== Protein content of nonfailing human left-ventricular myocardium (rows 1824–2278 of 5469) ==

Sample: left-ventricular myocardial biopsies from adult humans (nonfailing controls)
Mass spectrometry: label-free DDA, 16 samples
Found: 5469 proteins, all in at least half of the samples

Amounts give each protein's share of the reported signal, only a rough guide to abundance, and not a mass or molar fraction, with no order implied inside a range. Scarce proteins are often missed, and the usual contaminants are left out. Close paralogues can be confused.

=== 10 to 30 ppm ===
AAK1
ABCA1
ABCA9
ABCB8
ACAD10
ACAD11
ACOX1
ACOX2
ACOX3
ACTB
ACTR1B
ADCY5
ADGRL4
ADK
ADPRS
AFDN
AFG1L
AIMP2
AIP
AKR1C2
ALPK3
ANKRD18B
ANKRD29
AP3B1
AP3D1
APOA2
APOA4
APOD
APOE
ARL8A
ARMC1
ARMC10
ARMCX1
ARMCX2
ARPC5L
ARPP19
ARSB
ASMTL
ASPM
ATG3
ATL2
ATOX1
ATP1B3
ATP6V1E1
ATPAF1
BAG2
BAG6
BARGIN
BMP2K
BTF3L4
C1QC
C4A
C4orf54
CA3
CAB39
CAPZA1
CASC3
CCAR1
CCDC180
CCDC90B
CCT6B
CD2AP
CD63
CDH19
CDV3
CFI
CHCHD4
CHMP4B
CLIC5
CLPB
CNN3
COA6
COG3
COG4
COL3A1
COPG2
COPS7A
COQ10B
CORO1C
CORO6
CORO7
COX6A1
CPS1
CSDC2
CSDE1
CSNK1A1/CSNK1A1L
CSRP1
CUL1
CUL3
CYB5B
CYGB
CYP7B1
DCAF1
DCAKD
DCTN3
DDAH1
DDX21
DDX4
DEK
DERL1
DHRS7
DIP2B
DNAH8
DNAJA1
DNAJB6
DNAJC14
DOP1B
DPP9
DPT
DYNC1I2
DYNC1LI2
EEF1E1
EEFSEC
EFEMP1
EFHD1
EIF2B3
EIF2S2
EIF3D
EIF3G
EIF3H
EIF3J
EIF4A3
EIF5B
ELMO1
EMC2
EMILIN2
EMILIN3
ENOPH1
EPN1
EPPK1
EPS15
ETF1
F2
FAM136A
FAM210A
FDXR
FGF1
FILIP1
FKBP8
FMNL2
FNIP2
FNTA
FUBP1
FUNDC1
FUS
FXR1
G6PD
GAP43
GCLC
GFPT1
GK/GK3
GLRX5
GLS
GMPPB
GNA13
GNG11
GNS
GOLGA4
GOLT1B
GPC1
GRSF1
GSPT2
GTF3C2
GUF1
H1-0
HCCS
HCFC1
HDHD3
HDLBP
HIKESHI
HLA-DRA
HLA-DRB1
HMGB2
HNRNPUL2
HPCAL1/HPCA
HS1BP3
HSDL1
HSPA4L
ICAM1
IGF2BP2
IGF2R
IGHG3
IGHG4
IGKV3-20
IGKV3D-11/IGKV3-11
IMPDH2
INPP1
INTS3
IPO9
IQGAP2
IQSEC1
ISCU
ITGB1BP2
JAK3
JMJD7
KHDRBS1
KIDINS220
KLC1
KLHL31
KYAT3
LAMP2
LCLAT1
LIMS1
LMAN2
LNPK
LPCAT3
LRBA
LRRC40
LRRC57
LTF
LYRM4
MAP2K1
MAP2K4
MAP3K20
MARCHF6
MAST2
MEMO1
MESD
MKKS
MLF2
MLXIP
MMAA
MPC1
MPDU1
MPV17
MRPL13
MRPL16
MRPL19
MRPL38
MRPL47
MRPL49
MRPL9
MRPS14
MRPS15
MRPS16
MRPS17
MRPS18B
MSH6
MSRA
MTARC1
MTDH
MTFR1L
MTM1
MTR
MTUS2
MYADM
MYH2
MYL9
MYO5B
MYO7B
NAA15
NADK2
NAE1
NAPRT
NAT9
NBAS
NCKAP1
NDUFAF1
NDUFAF5
NEDD8-MDP1
NEK9
NFKBIB
NFYC
NHERF2
NIBAN2
NMNAT3
NMT1
NOL6
NRP1
NT5C
NT5C2
NT5E
NUBP2
NUDC
NUDT12
NUDT16
NUDT21
NUDT6
NUDT9
NUMA1
OGA
OMA1
OPA3
OXSM
PACS1
PAM
PANK2
PARL
PARS2
PARVB
PCNA
PDE12
PFDN1
PFDN2
PGM2
PI4KA
PICK1
PIGT
PIGU
PIN1
PITPNA
PKP1
PLA2G15
PLIN1
PLVAP
PNP
PNPLA6
PNPO
PODXL
POR
PPM1A
PPOX
PPP2R5E
PPP3CB
PPP6R3
PPT1
PRKAG1
PRPH
PRPSAP2
PRRC2B
PRRC2C
PSMF1
PSPC1
PTAR1
PTDSS1
PTER
PTPMT1
PTPRG
PTPRM
PTRHD1
PUF60
PXN
PYROXD2
RAB1A
RAB5C
RABEP1
RAD54L2
RANBP2
RANBP3
RASIP1
RBBP7
RBMX
REEP2
RGPD5/RGPD8
RHOA
RIPOR1
ROCK2
RPA3
RPL15
RPL35A
RPS27L
RPS28
RRAS
SACM1L
SCN7A
SDR16C5
SEC22B
SEC24B
SEPTIN10
SERPIND1
SERPINF2
SF3A3
SF3B1
SF3B2
SFXN4
SGTA
SH3D19
SHMT2
SIRT2
SKIC3
SKIC8
SLC25A46
SLC44A2
SLC4A1
SNRPD1
SNX3
SNX5
SORBS3
SORD
SPTA1
SRC
SRP14
SRPRA
SRSF1
SRSF3
STEAP4
STK38L
STT3A
STT3B
STUB1
STXBP3
STYXL2
SULT1A1/SULT1A2
SUMO2
SYMPK
SZT2
TANC1
TARDBP
TARS2
TATDN3
TBC1D17
TBC1D4
TBCA
TBCB
TECRL
THEM6
THNSL1
THSD4
TIMM8A
TJP2
TKFC
TLR4
TMCO1
TMED2
TMED9
TMEM126B
TMEM245
TMEM33
TMT1A
TNKS1BP1
TOR1AIP1
TOR1B
TPPP
TPSAB1/TPSB2
TRIM54
TRIM55
TRIP12
TRPM6
TSG101
TSPO
TTC17
TTC38
UBA6
UBAC1
UBE2I
UBE3C
UBR1
UBXN7
UCHL1
UCHL5
UROD
USP24
VBP1
VPS26B
VPS26C
VPS28
VPS41
WASHC4
WDR87
WFS1
XPNPEP3
YME1L1
ZC3H4
ZFYVE16
ZMPSTE24